Chlorocebus sabaeus HDAC6, Histone deacetylase 6

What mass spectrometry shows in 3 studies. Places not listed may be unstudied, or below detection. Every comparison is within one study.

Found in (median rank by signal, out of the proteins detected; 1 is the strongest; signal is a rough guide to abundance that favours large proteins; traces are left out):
- Vero E6 cells | no. 1600 of 6100 (1 study)
- Vero E6 cells (Chlorocebus sabaeus with Severe acute respiratory syndrome coronavirus 2) | no. 2200 of 5300 (2 studies, 1600 to 2900)
- COS-7 cells | no. 4200 of 7900 (1 study)